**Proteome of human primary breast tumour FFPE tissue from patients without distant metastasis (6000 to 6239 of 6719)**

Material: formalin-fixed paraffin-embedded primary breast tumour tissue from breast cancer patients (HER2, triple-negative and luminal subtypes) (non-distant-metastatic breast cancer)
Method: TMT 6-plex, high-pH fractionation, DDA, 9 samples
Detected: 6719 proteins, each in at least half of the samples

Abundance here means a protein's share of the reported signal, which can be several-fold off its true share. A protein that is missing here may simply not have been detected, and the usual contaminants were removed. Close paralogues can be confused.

rank	gene_name	protein	amount (ppm)	detected_in
6000	BCL3	B-cell lymphoma 3 protein	6.4	9/9
6001	SYNGR1	Synaptogyrin-1	6.4	9/9
6002	PPP2R5B	Serine/threonine-protein phosphatase 2A 56 kDa regulatory subunit beta isoform	6.4	9/9
6003	CTCF	Transcriptional repressor CTCF	6.4	9/9
6004	DGKQ	Diacylglycerol kinase theta	6.4	9/9
6005	JUNB	Transcription factor JunB	6.4	9/9
6006	AMFR	E3 ubiquitin-protein ligase AMFR	6.4	6/9
6007	SIPA1L3	Signal-induced proliferation-associated 1-like protein 3	6.4	9/9
6008	TNIP2	TNFAIP3-interacting protein 2	6.4	9/9
6009	FBXO3	F-box only protein 3	6.4	9/9
6010	PIK3AP1	Phosphoinositide 3-kinase adapter protein 1	6.4	9/9
6011	ALDH3B1	Aldehyde dehydrogenase family 3 member B1	6.3	9/9
6012	BCL2L11	Bcl-2-like protein 11	6.3	9/9
6013	CHUK	Inhibitor of nuclear factor kappa-B kinase subunit alpha	6.3	9/9
6014	PROSER2	Proline and serine-rich protein 2	6.3	9/9
6015	KDM6A	Lysine-specific demethylase 6A	6.3	9/9
6016	GPATCH2	G patch domain-containing protein 2	6.3	6/9
6017	RPUSD2	Pseudouridylate synthase RPUSD2	6.3	6/9
6018	CRTC1	CREB-regulated transcription coactivator 1	6.3	6/9
6019	ACOT11	Acyl-coenzyme A thioesterase 11	6.3	9/9
6020	SPATA2L	Spermatogenesis-associated protein 2-like protein	6.3	6/9
6021	PAN2	PAN2-PAN3 deadenylation complex catalytic subunit PAN2	6.3	9/9
6022	SLC4A1AP	Kanadaptin	6.3	9/9
6023	PLSCR1	Phospholipid scramblase 1	6.3	6/9
6024	ATP9B	Probable phospholipid-transporting ATPase IIB	6.3	9/9
6025	TEAD1	Transcriptional enhancer factor TEF-1	6.3	9/9
6026	GSPT2	Eukaryotic peptide chain release factor GTP-binding subunit ERF3B	6.3	6/9
6027	RALGPS2	Ras-specific guanine nucleotide-releasing factor RalGPS2	6.3	6/9
6028	GPSM3	G-protein-signaling modulator 3	6.3	9/9
6029	DHRSX	Polyprenol dehydrogenase	6.2	6/9
6030	DSE	Dermatan-sulfate epimerase	6.2	6/9
6031	HIRIP3	HIRA-interacting protein 3	6.2	9/9
6032	PALS1	Protein PALS1	6.2	6/9
6033	LRRC8A	Volume-regulated anion channel subunit LRRC8A	6.2	9/9
6034	TRIM38	E3 ubiquitin-protein ligase TRIM38	6.2	9/9
6035	STAC2	SH3 and cysteine-rich domain-containing protein 2	6.2	6/9
6036	PCDHB2	Protocadherin beta-2	6.2	6/9
6037	LRCH1	Leucine-rich repeat and calponin homology domain-containing protein 1	6.2	9/9
6038	APOC4-APOC2	Protein APOC4-APOC2	6.1	6/9
6039	ACTN2	Alpha-actinin-2	6.1	9/9
6040	GGA3	ADP-ribosylation factor-binding protein GGA3	6.1	9/9
6041	ANKMY2	Ankyrin repeat and MYND domain-containing protein 2	6.1	9/9
6042	OSTC	Oligosaccharyltransferase complex subunit OSTC	6.1	9/9
6043	SCRN3	Secernin-3	6.1	9/9
6044	PRMT2	Protein arginine N-methyltransferase 2	6.1	6/9
6045	HPGD	15-hydroxyprostaglandin dehydrogenase [NAD(+)]	6.1	6/9
6046	CDC123	Translation initiation factor eIF2 assembly protein	6.1	9/9
6047	EXTL3	Exostosin-like 3	6	6/9
6048	NEPRO	Nucleolus and neural progenitor protein	6	6/9
6049	MTERF4	Transcription termination factor 4, mitochondrial	6	9/9
6050	ARHGAP5	Rho GTPase-activating protein 5	6	6/9
6051	KIFAP3	Kinesin-associated protein 3	6	6/9
6052	MRS2	Magnesium transporter MRS2 homolog, mitochondrial	6	9/9
6053	TRAM2	Translocating chain-associated membrane protein 2	6	9/9
6054	CWC22	Pre-mRNA-splicing factor CWC22 homolog	6	9/9
6055	TMCO4	Transmembrane and coiled-coil domain-containing protein 4	6	9/9
6056	CSNK1E	Casein kinase I isoform epsilon	6	9/9
6057	MICALL1	MICAL-like protein 1	6	9/9
6058	ALG11	GDP-Man:Man(3)GlcNAc(2)-PP-Dol alpha-1,2-mannosyltransferase	5.9	9/9
6059	LRP2	Low-density lipoprotein receptor-related protein 2	5.9	9/9
6060	GAN	Gigaxonin	5.9	6/9
6061	LENG8	Leukocyte receptor cluster member 8	5.9	9/9
6062	SMG6	Telomerase-binding protein EST1A	5.9	9/9
6063	CASP10	Caspase-10	5.9	9/9
6064	ABL1	Tyrosine-protein kinase ABL1	5.9	9/9
6065	DCAF6	DDB1- and CUL4-associated factor 6	5.9	6/9
6066	STEAP2	Metalloreductase STEAP2	5.9	6/9
6067	DEPDC5	GATOR1 complex protein DEPDC5	5.9	9/9
6068	TFAP2D	Transcription factor AP-2-delta	5.9	6/9
6069	ATHL1	Acid trehalase-like protein 1	5.9	6/9
6070	ALS2	Alsin	5.9	6/9
6071	CRTAC1	Cartilage acidic protein 1	5.8	6/9
6072	PIK3CA	Phosphatidylinositol 4,5-bisphosphate 3-kinase catalytic subunit alpha isoform	5.8	6/9
6073	PRR5-ARHGAP8	Protein PRR5-ARHGAP8	5.8	9/9
6074	KBTBD6	Kelch repeat and BTB domain-containing protein 6	5.8	6/9
6075	DENND1C	DENN domain-containing protein 1C	5.8	9/9
6076	STAP2	Signal-transducing adaptor protein 2	5.8	9/9
6077	PARP16	Protein mono-ADP-ribosyltransferase PARP16	5.8	9/9
6078	TNRC6B	Trinucleotide repeat-containing gene 6B protein	5.8	9/9
6079	KRIT1	Krev interaction trapped protein 1	5.8	9/9
6080	TRIM59-IFT80	Tripartite motif-containing protein 59	5.8	9/9
6081	APTX	Aprataxin	5.8	9/9
6082	ZNF519	Zinc finger protein 519	5.8	9/9
6083	PLXNB1	Plexin-B1	5.7	9/9
6084	UQCC3	Ubiquinol-cytochrome-c reductase complex assembly factor 3	5.7	9/9
6085	PAQR4	Progestin and adipoQ receptor family member 4	5.7	6/9
6086	TMEM231	Transmembrane protein 231	5.7	9/9
6087	NOP14	Nucleolar protein 14	5.7	6/9
6088	FBP2	Fructose-1,6-bisphosphatase isozyme 2	5.7	9/9
6089	KPTN	KICSTOR complex protein kaptin	5.7	9/9
6090	PRMT6	Protein arginine N-methyltransferase 6	5.7	9/9
6091	BRD8	Bromodomain-containing protein 8	5.7	9/9
6092	WDR48	WD repeat-containing protein 48	5.7	9/9
6093	NOC3L	Nucleolar complex protein 3 homolog	5.7	9/9
6094	S100B	Protein S100-B	5.7	9/9
6095	HOMER1	Homer protein homolog 1	5.7	9/9
6096	BNIP2	BCL2/adenovirus E1B 19 kDa protein-interacting protein 2	5.7	9/9
6097	KCMF1	E3 ubiquitin-protein ligase KCMF1	5.6	9/9
6098	ORC2	Origin recognition complex subunit 2	5.6	9/9
6099	LRP5	Low-density lipoprotein receptor-related protein 5	5.6	6/9
6100	FBLN7	Fibulin-7	5.6	6/9
6101	TXNL4B	Thioredoxin-like protein 4B	5.6	9/9
6102	ADCY6	Adenylate cyclase type 6	5.6	9/9
6103	MTG2	Mitochondrial ribosome-associated GTPase 2	5.6	9/9
6104	STEAP4	Metalloreductase STEAP4	5.6	9/9
6105	NPRL3	GATOR1 complex protein NPRL3	5.6	9/9
6106	STX11	Syntaxin-11	5.6	6/9
6107	DDX49	Probable ATP-dependent RNA helicase DDX49	5.5	9/9
6108	APBB2	Amyloid beta precursor protein binding family B member 2	5.5	9/9
6109	GGT7	Glutathione hydrolase 7	5.5	6/9
6110	LZTS2	Leucine zipper putative tumor suppressor 2	5.5	9/9
6111	ARID2	AT-rich interactive domain-containing protein 2	5.5	9/9
6112	LPCAT4	Lysophospholipid acyltransferase LPCAT4	5.5	9/9
6113	RAPGEF2	Rap guanine nucleotide exchange factor 2	5.5	6/9
6114	PFKFB4	6-phosphofructo-2-kinase/fructose-2,6-bisphosphatase 4	5.5	6/9
6115	LRWD1	Leucine-rich repeat and WD repeat-containing protein 1	5.5	9/9
6116	KIF2C	Kinesin-like protein KIF2C	5.5	6/9
6117	RABL2A	Rab-like protein 2A	5.5	9/9
6118	ANAPC2	Anaphase-promoting complex subunit 2	5.5	9/9
6119	LRRC8C	Volume-regulated anion channel subunit LRRC8C	5.5	9/9
6120	FGD5	FYVE, RhoGEF and PH domain-containing protein 5	5.5	9/9
6121	DERL2	Derlin-2	5.5	9/9
6122	FAM118B	Protein FAM118B	5.5	9/9
6123	CBS	Cystathionine beta-synthase	5.5	9/9
6124	MMP7	Matrilysin	5.5	6/9
6125	SETD1A	Histone-lysine N-methyltransferase SETD1A	5.5	9/9
6126	SYBU	Syntabulin	5.4	9/9
6127	MKLN1	Muskelin	5.4	9/9
6128	FRK	Tyrosine-protein kinase FRK	5.4	6/9
6129	RAB20	Ras-related protein Rab-20	5.4	9/9
6130	TBCEL	Tubulin-specific chaperone cofactor E-like protein	5.4	9/9
6131	NEMP1	Nuclear envelope integral membrane protein 1	5.4	6/9
6132	IPO8	Importin-8	5.4	9/9
6133	KNTC1	Kinetochore-associated protein 1	5.4	9/9
6134	HS6ST1	Heparan-sulfate 6-O-sulfotransferase 1	5.4	6/9
6135	CWC25	Pre-mRNA-splicing factor CWC25 homolog	5.4	6/9
6136	LARGE1	Xylosyl- and glucuronyltransferase LARGE1	5.4	6/9
6137	EEPD1	Endonuclease/exonuclease/phosphatase family domain-containing protein 1	5.4	6/9
6138	GPATCH8	G patch domain-containing protein 8	5.4	9/9
6139	KCTD1	BTB/POZ domain-containing protein KCTD1	5.4	6/9
6140	CALCOCO1	Calcium-binding and coiled-coil domain-containing protein 1	5.4	9/9
6141	NRBP2	Nuclear receptor-binding protein 2	5.4	6/9
6142	SDC4	Syndecan-4	5.3	9/9
6143	PABIR1	PPP2R1A-PPP2R2A-interacting phosphatase regulator 1	5.3	9/9
6144	MRPL32	Large ribosomal subunit protein bL32m	5.3	9/9
6145	FSTL1	Follistatin-related protein 1	5.3	9/9
6146	MICU1	Calcium uptake protein 1, mitochondrial	5.3	9/9
6147	C12orf57	Protein C10	5.3	9/9
6148	BRIX1	Ribosome biogenesis protein BRX1 homolog	5.3	9/9
6149	SPARCL1	SPARC-like protein 1	5.3	9/9
6150	HIRA	Protein HIRA	5.3	6/9
6151	MINK1	Misshapen-like kinase 1	5.3	9/9
6152	CENPF	Centromere protein F	5.3	9/9
6153	CPS1	Carbamoyl-phosphate synthase [ammonia], mitochondrial	5.3	6/9
6154	EIF1AD	Probable RNA-binding protein EIF1AD	5.3	9/9
6155	B4GALT3	Beta-1,4-galactosyltransferase 3	5.3	9/9
6156	UBTD1	Ubiquitin domain-containing protein 1	5.2	9/9
6157	RAB38	Ras-related protein Rab-38	5.2	9/9
6158	MAN1C1	Mannosyl-oligosaccharide 1,2-alpha-mannosidase IC	5.2	9/9
6159	MFSD5	Molybdate-anion transporter	5.2	9/9
6160	QTRT1	Queuine tRNA-ribosyltransferase catalytic subunit 1	5.2	9/9
6161	FAM3A	Family with sequence similarity 3, member A, isoform CRA_c	5.2	9/9
6162	RIT1	GTP-binding protein Rit1	5.2	6/9
6163	MED25	Mediator of RNA polymerase II transcription subunit 25	5.2	9/9
6164	GABPB1	GA-binding protein subunit beta-1	5.2	9/9
6165	IFT56	Intraflagellar transport protein 56	5.2	9/9
6166	GPCPD1	Glycerophosphocholine phosphodiesterase GPCPD1	5.2	6/9
6167	BLTP3A	Bridge-like lipid transfer protein family member 3A	5.2	6/9
6168	RHBDD3	Rhomboid domain-containing protein 3	5.2	9/9
6169	GTF2A1	Transcription initiation factor IIA subunit 1	5.2	9/9
6170	OSTM1	Osteopetrosis-associated transmembrane protein 1	5.1	6/9
6171	GNAI1	Guanine nucleotide-binding protein G(i) subunit alpha-1	5.1	9/9
6172	TATDN3	Deoxyribonuclease TATDN3	5.1	9/9
6173	PROM1	Prominin-1	5.1	9/9
6174	GXYLT2	Glucoside xylosyltransferase 2	5.1	9/9
6175	VCAM1	Vascular cell adhesion protein 1	5.1	6/9
6176	CYB561	Cytochrome b561	5.1	6/9
6177	ALG10	Dol-P-Glc:Glc(2)Man(9)GlcNAc(2)-PP-Dol alpha-1,2-glucosyltransferase	5.1	6/9
6178	B4GALT7	Beta-1,4-galactosyltransferase 7	5.1	9/9
6179	PRKAA2	5'-AMP-activated protein kinase catalytic subunit alpha-2	5.1	9/9
6180	FUOM	Fucose mutarotase	5.1	9/9
6181	MLXIP	MLX-interacting protein	5.1	9/9
6182	MTSS1	Protein MTSS 1	5.1	6/9
6183	CADM4	Cell adhesion molecule 4	5.1	9/9
6184	DMTN	Dematin	5.1	6/9
6185	TSPYL1	Testis-specific Y-encoded-like protein 1	5.1	9/9
6186	TRMT2B	tRNA (uracil-5-)-methyltransferase homolog B	5.1	9/9
6187	K7EQZ3	Kunitz-type protease inhibitor 2	5.1	9/9
6188	SARAF	Store-operated calcium entry-associated regulatory factor	5.1	6/9
6189	CENPA	Histone H3-like centromeric protein A	5.1	9/9
6190	HDAC10	Polyamine deacetylase HDAC10	5.1	6/9
6191	TSC22D1	TSC22 domain family protein 1	5.1	6/9
6192	STK17B	Serine/threonine-protein kinase 17B	5.1	9/9
6193	ENDOG	Endonuclease G, mitochondrial	5	9/9
6194	ARK2N	Protein ARK2N	5	9/9
6195	NCAPH	Condensin complex subunit 2	5	9/9
6196	POMGNT2	Protein O-linked-mannose beta-1,4-N-acetylglucosaminyltransferase 2	5	6/9
6197	KBTBD11	Kelch repeat and BTB domain-containing protein 11	5	9/9
6198	MPDZ	Multiple PDZ domain protein	5	6/9
6199	SPAG1	Sperm-associated antigen 1	5	9/9
6200	EHMT1	Histone-lysine N-methyltransferase EHMT1	5	6/9
6201	MAP3K4	Mitogen-activated protein kinase kinase kinase 4	5	9/9
6202	MPP7	MAGUK p55 subfamily member 7	5	6/9
6203	TDRD3	Tudor domain-containing protein 3	5	9/9
6204	LIPF	Gastric triacylglycerol lipase	5	9/9
6205	EXOG	Nuclease EXOG, mitochondrial	5	6/9
6206	YIPF5	Protein YIPF5	5	6/9
6207	MSI1	RNA-binding protein Musashi homolog 1	5	9/9
6208	COMMD6	COMM domain-containing protein 6	5	9/9
6209	PRRX1	Paired mesoderm homeobox protein 1	5	6/9
6210	USP40	Ubiquitin carboxyl-terminal hydrolase 40	5	9/9
6211	MPP1	55 kDa erythrocyte membrane protein	4.9	9/9
6212	VGLL4	Transcription cofactor vestigial-like protein 4	4.9	9/9
6213	PLEKHJ1	Pleckstrin homology domain-containing family J member 1	4.9	6/9
6214	USP19	Ubiquitin carboxyl-terminal hydrolase 19	4.9	9/9
6215	RBBP8NL	RBBP8 N-terminal-like protein	4.9	9/9
6216	KLF16	Krueppel-like factor 16	4.9	9/9
6217	NOTCH2	Neurogenic locus notch homolog protein 2	4.9	9/9
6218	PTBP2	Polypyrimidine tract-binding protein 2	4.9	6/9
6219	SHKBP1	SH3KBP1-binding protein 1	4.9	9/9
6220	NAGPA	N-acetylglucosamine-1-phosphodiester alpha-N-acetylglucosaminidase	4.9	9/9
6221	USP32	Ubiquitin carboxyl-terminal hydrolase 32	4.9	6/9
6222	CNTN1	Contactin-1	4.9	6/9
6223	SERP1	Stress-associated endoplasmic reticulum protein 1	4.9	9/9
6224	UXS1	UDP-glucuronic acid decarboxylase 1	4.9	9/9
6225	URB1	Nucleolar pre-ribosomal-associated protein 1	4.8	9/9
6226	FOLH1	Glutamate carboxypeptidase 2	4.8	9/9
6227	TGFBR3	Transforming growth factor beta receptor type 3	4.8	6/9
6228	GNL3L	Guanine nucleotide-binding protein-like 3-like protein	4.8	6/9
6229	GOPC	Golgi-associated PDZ and coiled-coil motif-containing protein	4.8	9/9
6230	CACTIN	Splicing factor Cactin	4.8	6/9
6231	ZBTB8OS	Protein archease	4.8	6/9
6232	ATP5B	ATP synthase subunit beta, mitochondrial	4.8	9/9
6233	TRAF6	TNF receptor-associated factor 6	4.8	9/9
6234	SHB	SH2 domain-containing adapter protein B	4.8	6/9
6235	UIMC1	BRCA1-A complex subunit RAP80	4.8	6/9
6236	PBK	Lymphokine-activated killer T-cell-originated protein kinase	4.8	6/9
6237	ANAPC4	Anaphase-promoting complex subunit 4	4.8	9/9
6238	UBE2A	Ubiquitin-conjugating enzyme E2 A	4.8	9/9
6239	VAV3	Guanine nucleotide exchange factor VAV3	4.8	6/9